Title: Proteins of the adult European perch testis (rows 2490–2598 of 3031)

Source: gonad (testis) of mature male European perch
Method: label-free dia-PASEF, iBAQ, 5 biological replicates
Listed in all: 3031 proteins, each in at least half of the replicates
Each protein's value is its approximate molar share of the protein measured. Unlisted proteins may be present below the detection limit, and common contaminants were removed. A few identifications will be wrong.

2490. A0A484D0V0 – S1 motif domain-containing protein  8.8 ppm
2491. EPR50_G00114530 – Tubulin polyglutamylase TTLL4  8.8 ppm
2492. A0A6A5F5U0 – Centrosomal protein of 290kDa coiled-coil region domain-containing protein  8.8 ppm
2493. A0A6A5EKL5 – Clathrin heavy chain  8.8 ppm
2494. A0A6A5F5J5 – Ribosomal protein S6 kinase  8.8 ppm
2495. A0A6A5DVS5 – Ubinuclein middle domain-containing protein  8.8 ppm
2496. A0A6A5EQU6 – FA complementation group D2  8.8 ppm
2497. PFLUV_G00126450 – Rap guanine nucleotide exchange factor 2  8.8 ppm
2498. A0A484DLD9 – Myosin motor domain-containing protein  8.8 ppm
2499. A0A484CG75 – EMILIN-1  8.8 ppm
2500. A0A6A5FDD3 – HAP1 N-terminal domain-containing protein  8.7 ppm
2501. A0A6A5F9A6 – Calreticulin  8.7 ppm
2502. PFLUV_G00202540 – Nuclear pore complex protein Nup214 phenylalanine-glycine (FG) domain-containing protein  8.7 ppm
2503. A0A6A5EZ58 – Cas1p 10 TM acyl transferase domain-containing protein  8.7 ppm
2504. A0A484CYP0 – Protein kibra  8.7 ppm
2505. A0A6A5EGS1 – A kinase (PRKA) anchor protein 6  8.7 ppm
2506. A0A484DL31 – Ankyrin-2-like  8.7 ppm
2507. A0A484D6T1 – Glucose-6-phosphate 1-dehydrogenase  8.7 ppm
2508. PFLUV_G00231040 – Spectrin beta chain  8.7 ppm
2509. A0A6A5FG46 – LEM domain-containing protein  8.7 ppm
2510. A0A484CK15 – DNA 3'-5' helicase  8.7 ppm
2511. A0A484DET5 – RING-type E3 ubiquitin transferase  8.7 ppm
2512. A0A484DMV3 – LIM zinc-binding domain-containing protein  8.6 ppm
2513. A0A6A5F8D0 – Exonuclease domain-containing protein  8.6 ppm
2514. EPR50_G00129770 – VWFA domain-containing protein  8.6 ppm
2515. PFLUV_G00168690 – IRS-type PTB domain-containing protein  8.6 ppm
2516. PFLUV_G00198150 – Uncharacterized protein  8.6 ppm
2517. A0A6A5E1S8 – Voltage-dependent T-type calcium channel subunit alpha  8.6 ppm
2518. A0A6A5E605 – Rho GTPase-activating protein 12  8.6 ppm
2519. A0A6A5EYX2 – Myosin motor domain-containing protein  8.6 ppm
2520. A0A6A5F025 – CARMIL C-terminal domain-containing protein  8.6 ppm
2521. A0A484D6G7 – DH domain-containing protein  8.6 ppm
2522. PFLUV_G00227030 – SGNH hydrolase-type esterase domain-containing protein  8.6 ppm
2523. A0A6A5EH29 – E3 ubiquitin-protein ligase  8.6 ppm
2524. A0A484CU71 – Kinesin-like protein  8.6 ppm
2525. PFLUV_G00132660 – Uncharacterized protein  8.6 ppm
2526. A0A484C5E2 – V-SNARE coiled-coil homology domain-containing protein  8.6 ppm
2527. EPR50_G00218840 – FH2 domain-containing protein  8.5 ppm
2528. EPR50_G00194160 – PH domain-containing protein  8.5 ppm
2529. A0A6A5EJ72 – Zinc-hook domain-containing protein  8.5 ppm
2530. PFLUV_G00212320 – Intersectin-2  8.5 ppm
2531. PFLUV_G00259330 – C2H2-type domain-containing protein  8.5 ppm
2532. A0A6A5FK23 – Kinesin-like protein  8.5 ppm
2533. EPR50_G00020170 – Ion transport domain-containing protein  8.5 ppm
2534. A0A6A5FD69 – DH domain-containing protein  8.5 ppm
2535. A0A6A5F1W1 – ATP-dependent 6-phosphofructokinase  8.4 ppm
2536. PFLUV_G00014630 – Uncharacterized protein  8.4 ppm
2537. PFLUV_G00105460 – Adenomatous polyposis coli protein basic domain-containing protein  8.4 ppm
2538. A0A484CVB2 – NADH-ubiquinone oxidoreductase 75 kDa subunit, mitochondrial  8.4 ppm
2539. A0A484C089 – PH domain-containing protein  8.4 ppm
2540. A0A6A5E7W3 – SLIT-ROBO Rho GTPase-activating protein 1  8.4 ppm
2541. PFLUV_G00199890 – Laminin G domain-containing protein  8.4 ppm
2542. A0A484BZ79 – Tensin  8.4 ppm
2543. EPR50_G00030630 – PHD-type domain-containing protein  8.3 ppm
2544. PFLUV_G00260290 – F-actin monooxygenase  8.3 ppm
2545. A0A6A5EAC7 – LRRC8 pannexin-like TM region domain-containing protein  8.3 ppm
2546. PFLUV_G00199040 – Voltage-dependent N-type calcium channel subunit alpha  8.3 ppm
2547. A0A484DPH2 – A-kinase anchor protein 13  8.3 ppm
2548. EPR50_G00071900 – VWFA domain-containing protein  8.3 ppm
2549. A0A6A5F2D4 – Cadherin domain-containing protein  8.3 ppm
2550. A0A6A5ERE1 – FYVE-type domain-containing protein  8.3 ppm
2551. PFLUV_G00204460 – Zmp:0000000846  8.3 ppm
2552. A0A6A5EFL2 – PAW domain-containing protein  8.3 ppm
2553. A0A6A5EJN4 – Microtubule-associated tumor suppressor candidate 2  8.3 ppm
2554. A0A6A5EDB3 – Multiple PDZ domain protein  8.2 ppm
2555. EPR50_G00084040 – NEDD4-binding protein 1  8.2 ppm
2556. A0A484D5P5 – Synaptonemal complex protein 2 Spt16M-like domain-containing protein  8.2 ppm
2557. A0A6A5FMS3 – Calcium-transporting ATPase  8.2 ppm
2558. A0A484D428 – Golgi apparatus protein 1  8.2 ppm
2559. PFLUV_G00199010 – Histone-lysine N-methyltransferase  8.2 ppm
2560. A0A6A5DPU8 – ZU5 domain-containing protein  8.2 ppm
2561. A0A484DNV7 – Tripeptidyl-peptidase 2  8.2 ppm
2562. A0A6A5E563 – Tensin-3  8.2 ppm
2563. A0A484CN86 – PH domain-containing protein  8.2 ppm
2564. PFLUV_G00159390 – Uncharacterized protein  8.2 ppm
2565. A0A484DHF2 – Ig-like domain-containing protein  8.1 ppm
2566. A0A6A5EFH0 – Adenosine deaminase RNA specific  8.1 ppm
2567. A0A484D001 – C2 domain-containing protein  8.1 ppm
2568. A0A6A5FCD8 – Msx2-interacting protein  8.1 ppm
2569. A0A6A5E2N0 – Fibronectin type-III domain-containing protein  8.1 ppm
2570. A0A484D3S9 – FIP-RBD domain-containing protein  8.1 ppm
2571. EPR50_G00094800 – AIG1-type G domain-containing protein  8.1 ppm
2572. A0A484CW42 – C2H2-type domain-containing protein  8.1 ppm
2573. EPR50_G00194640 – Collagen IV NC1 domain-containing protein  8 ppm
2574. EPR50_G00132690 – Laminin IV type A domain-containing protein  8 ppm
2575. A0A6A5FCN5 – FYVE, RhoGEF and PH domain-containing protein 4  8 ppm
2576. A0A6A5E7H1 – Phospholipase  8 ppm
2577. A0A484D1B9 – EGF-like domain-containing protein  8 ppm
2578. A0A6A5E3V3 – F5/8 type C domain-containing protein  8 ppm
2579. PFLUV_G00165050 – Peroxisome proliferator-activated receptor gamma coactivator 1-alpha  8 ppm
2580. PFLUV_G00245930 – SMP-LTD domain-containing protein  8 ppm
2581. A0A484C3J9 – Uncharacterized protein  8 ppm
2582. A0A6A5EP56 – Uncharacterized protein  8 ppm
2583. PFLUV_G00229580 – Papilin  8 ppm
2584. A0A6A5E5H9 – ATP-citrate synthase  8 ppm
2585. A0A484C900 – Delphilin  8 ppm
2586. A0A6A5FPZ6 – Xaa-Pro aminopeptidase 1  7.9 ppm
2587. A0A6A5E3V1 – Myelin transcription factor 1 domain-containing protein  7.9 ppm
2588. A0A6A5EN59 – SAM-dependent MTase RsmB/NOP-type domain-containing protein  7.9 ppm
2589. EPR50_G00155420 – E3 ubiquitin-protein ligase RBBP6  7.9 ppm
2590. A0A484CPI0 – Neuronal tyrosine-phosphorylated phosphoinositide-3-kinase adapter N-terminal domain-containing protein  7.9 ppm
2591. A0A484CTX5 – Voltage-dependent calcium channel alpha-1 subunit IQ domain-containing protein  7.9 ppm
2592. EPR50_G00083310 – A-kinase anchor protein 13-like  7.9 ppm
2593. A0A484CC18 – Collagen alpha-1(XVII) chain-like  7.8 ppm
2594. PFLUV_G00192210 – Acetyltransferase component of pyruvate dehydrogenase complex  7.8 ppm
2595. PFLUV_G00037000 – VLIG-type G domain-containing protein  7.8 ppm
2596. EPR50_G00065200 – UDENN domain-containing protein  7.8 ppm
2597. PFLUV_G00245220 – DNA topoisomerase 2  7.8 ppm
2598. A0A6A5EL41 – C2H2-type domain-containing protein  7.8 ppm